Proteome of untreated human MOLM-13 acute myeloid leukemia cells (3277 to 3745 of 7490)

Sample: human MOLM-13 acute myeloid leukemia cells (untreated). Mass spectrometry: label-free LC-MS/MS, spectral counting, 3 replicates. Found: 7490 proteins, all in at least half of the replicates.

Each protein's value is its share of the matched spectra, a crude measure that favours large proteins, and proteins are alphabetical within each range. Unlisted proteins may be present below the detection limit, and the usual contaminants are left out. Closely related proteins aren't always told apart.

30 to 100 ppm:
- AAGAB Alpha- and gamma-adaptin-binding protein p34
- ABCA3 Phospholipid-transporting ATPase ABCA3
- ABCC2 ATP-binding cassette sub-family C member 2
- ABHD14B Putative protein-lysine deacylase ABHD14B
- ACADSB Short/branched chain specific acyl-CoA dehydrogenase, mitochondrial
- ACOT1/ACOT2 Acyl-coenzyme A thioesterase 1
- ACOT9 Acyl-coenzyme A thioesterase 9, mitochondrial
- ACP3 Prostatic acid phosphatase
- ACSS1 Acetyl-coenzyme A synthetase 2-like, mitochondrial
- AFTPH Aftiphilin
- AHR Aryl hydrocarbon receptor
- ALMS1 Centrosome-associated protein ALMS1
- ANK1 Ankyrin-1
- ANK2 Ankyrin-2
- ANKMY1 Ankyrin repeat and MYND domain-containing protein 1
- ANKRA2 Ankyrin repeat family A protein 2
- ANKS1B Ankyrin repeat and sterile alpha motif domain-containing protein 1B
- ANLN Anillin
- AP1G2 AP-1 complex subunit gamma-like 2
- AP2S1 AP-2 complex subunit sigma
- AP3M1 AP-3 complex subunit mu-1
- APBB2 Amyloid beta precursor protein binding family B member 2
- APC2 Adenomatous polyposis coli protein 2
- ARHGAP24 Rho GTPase-activating protein 24
- ARL2 ADP-ribosylation factor-like protein 2
- ARMC8 Armadillo repeat-containing protein 8
- ASAH1 Acid ceramidase
- ASAP1 Arf-GAP with SH3 domain, ANK repeat and PH domain-containing protein 1
- ASPM Abnormal spindle-like microcephaly-associated protein
- ATAD1 Outer mitochondrial transmembrane helix translocase
- ATF6B Cyclic AMP-dependent transcription factor ATF-6 beta
- ATP2A3 Sarcoplasmic/endoplasmic reticulum calcium ATPase 3
- ATP4A Potassium-transporting ATPase alpha chain 1
- ATP5ME ATP synthase F(0) complex subunit e, mitochondrial
- ATP6AP2 Renin receptor
- ATP6V0D1 V-type proton ATPase subunit d 1
- AVEN Cell death regulator Aven
- B2M Beta-2-microglobulin
- BAG1 BAG family molecular chaperone regulator 1
- BBOF1 Basal body-orientation factor 1
- BCL2L13 Bcl-2-like protein 13
- BCL9 B-cell CLL/lymphoma 9 protein
- BICC1 Protein bicaudal C homolog 1
- BICD2 Protein bicaudal D homolog 2
- BPTF Nucleosome-remodeling factor subunit BPTF
- BRCA1 Breast cancer type 1 susceptibility protein
- BRCC3 Lys-63-specific deubiquitinase BRCC36
- BRD2 Bromodomain-containing protein 2
- C2orf49 Ashwin
- CACHD1 VWFA and cache domain-containing protein 1
- CACNA1D Voltage-dependent L-type calcium channel subunit alpha-1D
- CACNA1I Voltage-dependent T-type calcium channel subunit alpha-1I
- CACNG6 Voltage-dependent calcium channel gamma-6 subunit
- CAMKK2 Calcium/calmodulin-dependent protein kinase kinase 2
- CAPN7 Calpain-7
- CBS Cystathionine beta-synthase
- CCDC40 Coiled-coil domain-containing protein 40
- CCDC43 Coiled-coil domain-containing protein 43
- CCDC54 Coiled-coil domain-containing protein 54
- CCDC61 Centrosomal protein CCDC61
- CCDC97 Coiled-coil domain-containing protein 97
- CD4 T-cell surface glycoprotein CD4
- CDK12 Cyclin-dependent kinase 12
- CDKAL1 Threonylcarbamoyladenosine tRNA methylthiotransferase
- CEBPA CCAAT/enhancer-binding protein alpha
- CENPE Centromere-associated protein E
- CEP41 Centrosomal protein of 41 kDa
- CEPT1 Choline/ethanolaminephosphotransferase 1
- CERS2 Ceramide synthase 2
- CERT1 Ceramide transfer protein
- CFAP43 Cilia- and flagella-associated protein 43
- CFD Complement factor D
- CGREF1 Cell growth regulator with EF hand domain protein 1
- CHD1 Chromodomain-helicase-DNA-binding protein 1
- CHI3L1 Chitinase-3-like protein 1
- CHMP1A Charged multivesicular body protein 1a
- CIAO2B Cytosolic iron-sulfur assembly component 2B
- CLPTM1L Lipid scramblase CLPTM1L
- CMYA5 Cardiomyopathy-associated protein 5
- CNBP CCHC-type zinc finger nucleic acid binding protein
- CNTRL Centriolin
- CNTROB Centrobin
- COA3 Cytochrome c oxidase assembly factor 3 homolog, mitochondrial
- COA4 Cytochrome c oxidase assembly factor 4 homolog, mitochondrial
- COL14A1 Collagen alpha-1(XIV) chain
- COL1A2 Collagen alpha-2(I) chain
- COL22A1 Collagen alpha-1(XXII) chain
- COL5A1 Collagen alpha-1(V) chain
- COL6A3 Collagen alpha-3(VI) chain
- COMMD6 COMM domain-containing protein 6
- COQ5 2-methoxy-6-polyprenyl-1,4-benzoquinol methylase, mitochondrial
- COQ9 Ubiquinone biosynthesis protein COQ9, mitochondrial
- COX6C Cytochrome c oxidase subunit 6C
- CPM Carboxypeptidase M
- CREG1 Protein CREG1
- CSNK1G3 Casein kinase I isoform gamma-3
- CTNNA1 Catenin alpha-1
- CYB5R4 Cytochrome b5 reductase 4
- DACH2 Dachshund homolog 2
- DBR1 Lariat debranching enzyme
- DCAF1 DDB1- and CUL4-associated factor 1
- DCAF11 DDB1- and CUL4-associated factor 11
- DCHS1 Protocadherin-16
- DCTD Deoxycytidylate deaminase
- DDX11 ATP-dependent DNA helicase DDX11
- DDX55 ATP-dependent RNA helicase DDX55
- DDX59 Probable ATP-dependent RNA helicase DDX59
- DFFA DNA fragmentation factor subunit alpha
- DHODH Dihydroorotate dehydrogenase (quinone), mitochondrial
- DHRS7B Dehydrogenase/reductase SDR family member 7B
- DHRS9 Dehydrogenase/reductase SDR family member 9
- DHTKD1 2-oxoadipate dehydrogenase complex component E1
- DHX35 Probable ATP-dependent RNA helicase DHX35
- DMAC2 Distal membrane-arm assembly complex protein 2
- DNAAF2 Protein kintoun
- DNAH9 Dynein axonemal heavy chain 9
- DNAJB12 DnaJ homolog subfamily B member 12
- DNTTIP1 Deoxynucleotidyltransferase terminal-interacting protein 1
- DOCK6 Dedicator of cytokinesis protein 6
- DPH1 2-(3-amino-3-carboxypropyl)histidine synthase subunit 1
- DSP Desmoplakin
- DYNLL2 Dynein light chain 2, cytoplasmic
- DYRK1A Dual specificity tyrosine-phosphorylation-regulated kinase 1A
- ECSIT Evolutionarily conserved signaling intermediate in Toll pathway, mitochondrial
- EDEM3 ER degradation-enhancing alpha-mannosidase-like protein 3
- EED Polycomb protein EED
- EFR3A Protein EFR3 homolog A
- EGLN1 Egl nine homolog 1
- EHMT2 Histone-lysine N-methyltransferase EHMT2
- EIF2D Eukaryotic translation initiation factor 2D
- ELOVL1 Very long chain fatty acid elongase 1
- EMC7 Endoplasmic reticulum membrane protein complex subunit 7
- ENTHD1 ENTH domain-containing protein 1
- EPB41L2 Band 4.1-like protein 2
- EPG5 Ectopic P granules protein 5 homolog
- ERBIN Erbin
- ERC1 ELKS/Rab6-interacting/CAST family member 1
- ERCC2 General transcription and DNA repair factor IIH helicase subunit XPD
- ERCC3 General transcription and DNA repair factor IIH helicase/translocase subunit XPB
- EXOC2 Exocyst complex component 2
- EXOC6 Exocyst complex component 6
- EXOSC9 Exosome complex component RRP45
- EZH2 Histone-lysine N-methyltransferase EZH2
- F13A1 Coagulation factor XIII A chain
- FAHD1 Oxaloacetate tautomerase FAHD1, mitochondrial
- FAM186A Protein FAM186A
- FAT1 Protocadherin Fat 1
- FAT2 Protocadherin Fat 2
- FBXW11 F-box/WD repeat-containing protein 11
- FBXW9 F-box/WD repeat-containing protein 9
- FDXR NADPH:adrenodoxin oxidoreductase, mitochondrial
- FLI1 Friend leukemia integration 1 transcription factor
- FMO2 Flavin-containing monooxygenase 2
- FNTB Protein farnesyltransferase subunit beta
- FOXRED1 FAD-dependent oxidoreductase domain-containing protein 1
- FRAT1 Proto-oncogene FRAT1
- FREM1 FRAS1-related extracellular matrix protein 1
- FRY Protein furry homolog
- GAA Lysosomal alpha-glucosidase
- GAN Gigaxonin
- GCA Grancalcin
- GCC2 GRIP and coiled-coil domain-containing protein 2
- GCLM Glutamate--cysteine ligase regulatory subunit
- GDI1 Rab GDP dissociation inhibitor alpha
- GGA1 ADP-ribosylation factor-binding protein GGA1
- GINS1 DNA replication complex GINS protein PSF1
- GINS2 DNA replication complex GINS protein PSF2
- GM2A Ganglioside GM2 activator
- GMEB2 Glucocorticoid modulatory element-binding protein 2
- GNA15 Guanine nucleotide-binding protein subunit alpha-15
- GOLGA5 Golgin subfamily A member 5
- GOLPH3L Golgi phosphoprotein 3-like
- GPAA1 GPI-anchor transamidase component GPAA1
- GPATCH1 G patch domain-containing protein 1
- GPN1 GPN-loop GTPase 1
- GRHL3 Grainyhead-like protein 3 homolog
- GRID2IP Delphilin
- GSE1 Genetic suppressor element 1
- GTF2E1 General transcription factor IIE subunit 1
- H6PD GDH/6PGL endoplasmic bifunctional protein
- HAGH Hydroxyacylglutathione hydrolase, mitochondrial
- HAUS4 HAUS augmin-like complex subunit 4
- HAUS5 HAUS augmin-like complex subunit 5
- HEATR5A HEAT repeat-containing protein 5A
- HECTD1 E3 ubiquitin-protein ligase HECTD1
- HECTD3 E3 ubiquitin-protein ligase HECTD3
- HERC1 Probable E3 ubiquitin-protein ligase HERC1
- HEXIM1 Protein HEXIM1
- HIGD2A HIG1 domain family member 2A, mitochondrial
- HIRIP3 HIRA-interacting protein 3
- HNF1B Hepatocyte nuclear factor 1-beta
- HPDL 4-hydroxyphenylpyruvate dioxygenase-like protein
- HUS1B Checkpoint protein HUS1B
- HYDIN Hydrocephalus-inducing protein homolog
- ICAM2 Intercellular adhesion molecule 2
- IFT172 Intraflagellar transport protein 172 homolog
- IGF2BP3 Insulin-like growth factor 2 mRNA-binding protein 3
- IGFN1 Immunoglobulin-like and fibronectin type III domain-containing protein 1
- IKZF3 Zinc finger protein Aiolos
- IMPA2 Inositol monophosphatase 2
- INO80 Chromatin-remodeling ATPase INO80
- INTS4 Integrator complex subunit 4
- INTS8 Integrator complex subunit 8
- IQCG Dynein regulatory complex protein 9
- IQGAP3 Ras GTPase-activating-like protein IQGAP3
- IRF3 Interferon regulatory factor 3
- IRF5 Interferon regulatory factor 5
- ISCU Iron-sulfur cluster assembly enzyme ISCU
- JMJD6 Bifunctional arginine demethylase and lysyl-hydroxylase JMJD6
- JTB Protein JTB
- KDM4B Lysine-specific demethylase 4B
- KIAA2013 Uncharacterized protein KIAA2013
- KIF16B Kinesin-like protein KIF16B
- KIF18B Kinesin-like protein KIF18B
- KIF20A Kinesin-like protein KIF20A
- KLF16 Krueppel-like factor 16
- KNL1 Outer kinetochore KNL1 complex subunit KNL1
- KNOP1 Lysine-rich nucleolar protein 1
- LAIR1 Leukocyte-associated immunoglobulin-like receptor 1
- LAMA2 Laminin subunit alpha-2
- LAMTOR2 Ragulator complex protein LAMTOR2
- LANCL2 LanC-like protein 2
- LARP1B La-related protein 1B
- LIMA1 LIM domain and actin-binding protein 1
- LIMS1 LIM and senescent cell antigen-like-containing domain protein 1
- LLPH Protein LLP homolog
- LONRF1 LON peptidase N-terminal domain and RING finger protein 1
- LRIF1 Ligand-dependent nuclear receptor-interacting factor 1
- LSM8 U6 snRNA-associated Sm-like protein LSm8
- LUZP1 Leucine zipper protein 1
- MAN2A1 Alpha-mannosidase 2
- MAN2B2 Epididymis-specific alpha-mannosidase
- MAP3K4 Mitogen-activated protein kinase kinase kinase 4
- MAP3K7 Mitogen-activated protein kinase kinase kinase 7
- MAPK3 Mitogen-activated protein kinase 3
- MAPRE2 Microtubule-associated protein RP/EB family member 2
- MASP1 Mannan-binding lectin serine protease 1
- MATK Megakaryocyte-associated tyrosine-protein kinase
- MBD1 Methyl-CpG-binding domain protein 1
- MBLAC2 Acyl-coenzyme A thioesterase MBLAC2
- MCAT Malonyl-CoA-acyl carrier protein transacylase, mitochondrial
- MCM3AP Germinal-center associated nuclear protein
- MECP2 Methyl-CpG-binding protein 2
- MED17 Mediator of RNA polymerase II transcription subunit 17
- MED24 Mediator of RNA polymerase II transcription subunit 24
- MED4 Mediator of RNA polymerase II transcription subunit 4
- METTL16 RNA N(6)-adenosine-methyltransferase METTL16
- METTL17 Ribosome assembly protein METTL17, mitochondrial
- METTL3 N(6)-adenosine-methyltransferase catalytic subunit METTL3
- MGAM Maltase-glucoamylase
- MICOS13 MICOS complex subunit MIC13
- MIDEAS Mitotic deacetylase-associated SANT domain protein
- MLKL Mixed lineage kinase domain-like protein
- MNDA Myeloid cell nuclear differentiation antigen
- MOGAT2 2-acylglycerol O-acyltransferase 2
- MRM3 rRNA methyltransferase 3, mitochondrial
- MROH7 Maestro heat-like repeat-containing protein family member 7
- MRPL2 Large ribosomal subunit protein uL2m
- MRPL40 Large ribosomal subunit protein mL40
- MRPS11 Small ribosomal subunit protein uS11m
- MSH3 DNA mismatch repair protein Msh3
- MTCL2 Microtubule cross-linking factor 2
- MTFR1L Mitochondrial fission regulator 1-like
- MTG1 Mitochondrial ribosome-associated GTPase 1
- MYCBPAP MYCBP-associated protein
- MYEF2 Myelin expression factor 2
- MYH10 Myosin-10
- MYO19 Unconventional myosin-XIX
- MYO9B Unconventional myosin-IXb
- MYT1 Myelin transcription factor 1
- NADSYN1 Glutamine-dependent NAD(+) synthetase
- NAGK N-acetyl-D-glucosamine kinase
- NCAM2 Neural cell adhesion molecule 2
- NCBP2 Nuclear cap-binding protein subunit 2
- NCOA3 Nuclear receptor coactivator 3
- NCOA6 Nuclear receptor coactivator 6
- NDUFAF7 Protein arginine methyltransferase NDUFAF7, mitochondrial
- NDUFB11 NADH dehydrogenase [ubiquinone] 1 beta subcomplex subunit 11, mitochondrial
- NFYA Nuclear transcription factor Y subunit alpha
- NHLRC2 NHL repeat-containing protein 2
- NIPSNAP1 Protein NipSnap homolog 1
- NMI N-myc-interactor
- NMRAL1 NmrA-like family domain-containing protein 1
- NOL8 Nucleolar protein 8
- NOS1 Nitric oxide synthase 1
- NP_001139150.1 uncharacterized protein KIAA0825 isoform 1
- NP_001157787.1 ankyrin repeat domain-containing protein 36A
- NP_057260.2 45 kDa calcium-binding protein isoform 2 precursor
- NP_536350.2 protein ALEX XLas
- NP_848599.3 dynein heavy chain 12, axonemal isoform 1
- NR2C2AP Nuclear receptor 2C2-associated protein
- NRXN1 Neurexin-1
- NSA2 Ribosome biogenesis protein NSA2 homolog
- NSD1 Histone-lysine N-methyltransferase, H3 lysine-36 specific
- NSMAF Protein FAN
- NTPCR Cancer-related nucleoside-triphosphatase
- NUDCD2 NudC domain-containing protein 2
- NUDT16L1 Tudor-interacting repair regulator protein
- NUP43 Nucleoporin Nup43
- NUSAP1 Nucleolar and spindle-associated protein 1
- NYNRIN Protein NYNRIN
- OCIAD2 OCIA domain-containing protein 2
- OTULIN Ubiquitin thioesterase otulin
- PARP10 Protein mono-ADP-ribosyltransferase PARP10
- PARP14 Protein mono-ADP-ribosyltransferase PARP14
- PATL1 Protein PAT1 homolog 1
- PBX2 Pre-B-cell leukemia transcription factor 2
- PCLO Protein piccolo
- PDCD2 Programmed cell death protein 2
- PDP1 [Pyruvate dehydrogenase [acetyl-transferring]]-phosphatase 1, mitochondrial
- PHC2 Polyhomeotic-like protein 2
- PHKA2 Phosphorylase b kinase regulatory subunit alpha, liver isoform
- PHLPP1 PH domain leucine-rich repeat-containing protein phosphatase 1
- PI4KA Phosphatidylinositol 4-kinase alpha
- PIGT GPI-anchor transamidase component PIGT
- PIGU GPI-anchor transamidase component PIGU
- PIP4K2B Phosphatidylinositol 5-phosphate 4-kinase type-2 beta
- PKHD1 Fibrocystin
- PLA2G4E Cytosolic phospholipase A2 epsilon
- PLCE1 1-phosphatidylinositol 4,5-bisphosphate phosphodiesterase epsilon-1
- PLD3 5'-3' exonuclease PLD3
- PLEKHA2 Pleckstrin homology domain-containing family A member 2
- PLRG1 Pleiotropic regulator 1
- PLXND1 Plexin-D1
- PNKP Bifunctional polynucleotide phosphatase/kinase
- POLR2F DNA-directed RNA polymerases I, II, and III subunit RPABC2
- POLR2G DNA-directed RNA polymerase II subunit RPB7
- POLR3C DNA-directed RNA polymerase III subunit RPC3
- POMP Proteasome maturation protein
- PON2 Serum paraoxonase/arylesterase 2
- POTEE POTE ankyrin domain family member E
- PPP2R5E Serine/threonine-protein phosphatase 2A 56 kDa regulatory subunit epsilon isoform
- PPP3CB Serine/threonine-protein phosphatase 2B catalytic subunit beta isoform
- PPP4C Serine/threonine-protein phosphatase 4 catalytic subunit
- PRKAG1 5'-AMP-activated protein kinase subunit gamma-1
- PRR12 Proline-rich protein 12
- PRRC1 Protein PRRC1
- PSME3IP1 PSME3-interacting protein
- PTGR2 Prostaglandin reductase 2
- PWP1 Periodic tryptophan protein 1 homolog
- PXMP2 Peroxisomal membrane protein 2
- PYURF Protein preY, mitochondrial
- RAB4B Ras-related protein Rab-4B
- RABEP2 Rab GTPase-binding effector protein 2
- RACGAP1 Rac GTPase-activating protein 1
- RAD54L2 Helicase ARIP4
- RAF1 RAF proto-oncogene serine/threonine-protein kinase
- RBBP5 Retinoblastoma-binding protein 5
- RBM44 RNA-binding protein 44
- RER1 Protein RER1
- REXO1 RNA exonuclease 1 homolog
- REXO4 RNA exonuclease 4
- RIC1 Guanine nucleotide exchange factor subunit RIC1
- RINT1 RAD50-interacting protein 1
- RIPK1 Receptor-interacting serine/threonine-protein kinase 1
- RMDN3 Regulator of microtubule dynamics protein 3
- RMND1 Required for meiotic nuclear division protein 1 homolog
- RMND5A E3 ubiquitin-protein transferase RMND5A
- ROS1 Proto-oncogene tyrosine-protein kinase ROS
- RPTOR Regulatory-associated protein of mTOR
- RSBN1 Lysine-specific demethylase 9
- S100A6 Protein S100-A6
- SAAL1 Protein SAAL1
- SARDH Sarcosine dehydrogenase, mitochondrial
- SATB2 DNA-binding protein SATB2
- SBF1 Myotubularin-related protein 5
- SCFD2 Sec1 family domain-containing protein 2
- SCN10A Sodium channel protein type 10 subunit alpha
- SCO1 Protein SCO1 homolog, mitochondrial
- SENP3 Sentrin-specific protease 3
- SHQ1 Protein SHQ1 homolog
- SIRT5 NAD-dependent protein deacylase sirtuin-5, mitochondrial
- SLBP Histone RNA hairpin-binding protein
- SLC25A19 Mitochondrial thiamine pyrophosphate carrier
- SLC30A1 Proton-coupled zinc antiporter SLC30A1
- SLX9 Ribosome biogenesis protein SLX9 homolog
- SMARCAL1 SWI/SNF-related matrix-associated actin-dependent regulator of chromatin subfamily A-like protein 1
- SMIM20 Small integral membrane protein 20
- SP100 Nuclear autoantigen Sp-100
- SPAG5 Sperm-associated antigen 5
- SPCS2 Signal peptidase complex subunit 2
- SPG11 Spatacsin
- SPHKAP A-kinase anchor protein SPHKAP
- SPMIP8 Sperm microtubule inner protein 8
- SPTBN2 Spectrin beta chain, non-erythrocytic 2
- SPTBN4 Spectrin beta chain, non-erythrocytic 4
- SPTBN5 Spectrin beta chain, non-erythrocytic 5
- SQLE Squalene monooxygenase
- SRCAP Helicase SRCAP
- SSU72 RNA polymerase II subunit A C-terminal domain phosphatase SSU72
- STAB2 Stabilin-2
- STAM2 Signal transducing adapter molecule 2
- STAMBP STAM-binding protein
- STAT2 Signal transducer and activator of transcription 2
- STK11IP Serine/threonine-protein kinase 11-interacting protein
- SVIL Supervillin
- SZRD1 SUZ RNA-binding domain-containing
- SZT2 KICSTOR complex protein SZT2
- TAF5 Transcription initiation factor TFIID subunit 5
- TAF8 Transcription initiation factor TFIID subunit 8
- TAF9 Transcription initiation factor TFIID subunit 9
- TAMM41 Phosphatidate cytidylyltransferase, mitochondrial
- TARS3 Threonine--tRNA ligase 2, cytoplasmic
- TASOR2 Protein TASOR 2
- TCF20 Transcription factor 20
- TDP1 Tyrosyl-DNA phosphodiesterase 1
- TDP2 Tyrosyl-DNA phosphodiesterase 2
- TEP1 Telomerase protein component 1
- TFDP1 Transcription factor Dp-1
- TG Thyroglobulin
- TGS1 Trimethylguanosine synthase
- THOC7 THO complex subunit 7
- TIMM8A Mitochondrial import inner membrane translocase subunit Tim8 A
- TIMM8B Mitochondrial import inner membrane translocase subunit Tim8 B
- TIPIN TIMELESS-interacting protein
- TK1 Thymidine kinase, cytosolic
- TLR3 Toll-like receptor 3
- TMED1 Transmembrane emp24 domain-containing protein 1
- TMEM109 Voltage-gated monoatomic cation channel TMEM109
- TMEM33 Transmembrane protein 33
- TMEM38B Trimeric intracellular cation channel type B
- TMEM87A Transmembrane protein 87A
- TMF1 TATA element modulatory factor
- TMX2 Thioredoxin-related transmembrane protein 2
- TNKS Poly [ADP-ribose] polymerase tankyrase-1
- TNRC6B Trinucleotide repeat-containing gene 6B protein
- TNXB Tenascin-X
- TOGARAM2 TOG array regulator of axonemal microtubules protein 2
- TOP3A DNA topoisomerase 3-alpha
- TOP3B DNA topoisomerase 3-beta-1
- TOPBP1 DNA topoisomerase 2-binding protein 1
- TOR1B Torsin-1B
- TOR3A Torsin-3A
- TRA2A Transformer-2 protein homolog alpha
- TRAF2 TNF receptor-associated factor 2
- TRAPPC3 Trafficking protein particle complex subunit 3
- TRIM33 E3 ubiquitin-protein ligase TRIM33
- TRIM5 Tripartite motif-containing protein 5
- TRIM56 E3 ubiquitin-protein ligase TRIM56
- TRMT1L tRNA (guanine(27)-N(2))-dimethyltransferase
- TRPV2 Transient receptor potential cation channel subfamily V member 2
- TTC3 E3 ubiquitin-protein ligase TTC3
- TTC39C Tetratricopeptide repeat protein 39C
- TTYH3 Protein tweety homolog 3
- TXK Tyrosine-protein kinase TXK
- TXN2 Thioredoxin, mitochondrial
- TYK2 Non-receptor tyrosine-protein kinase TYK2
- UBAP1 Ubiquitin-associated protein 1
- UBL5 Ubiquitin-like protein 5
- UQCRQ Cytochrome b-c1 complex subunit 8
- URB2 Unhealthy ribosome biogenesis protein 2 homolog
- USF3 Basic helix-loop-helix domain-containing protein USF3
- USH2A Usherin
- USP13 Ubiquitin carboxyl-terminal hydrolase 13
- USP16 Ubiquitin carboxyl-terminal hydrolase 16
- USP34 Ubiquitin carboxyl-terminal hydrolase 34
- VPS13A Intermembrane lipid transfer protein VPS13A
- VPS35L VPS35 endosomal protein-sorting factor-like
- VPS45 Vacuolar protein sorting-associated protein 45
- WDR81 WD repeat-containing protein 81
- XP_001715117.6 LOW QUALITY PROTEIN: putative zinc finger protein 730
- XP_003846404.1 LOW QUALITY PROTEIN: mucin-19, partial
- XP_003960501.1 LOW QUALITY PROTEIN: ankyrin repeat domain-containing protein 20A1
- ZC3HAV1L Zinc finger CCCH-type antiviral protein 1-like
- ZEB2 Zinc finger E-box-binding homeobox 2
- ZFPL1 Zinc finger protein-like 1
- ZNF281 Zinc finger protein 281
- ZNF598 E3 ubiquitin-protein ligase ZNF598
- ZWILCH Protein zwilch homolog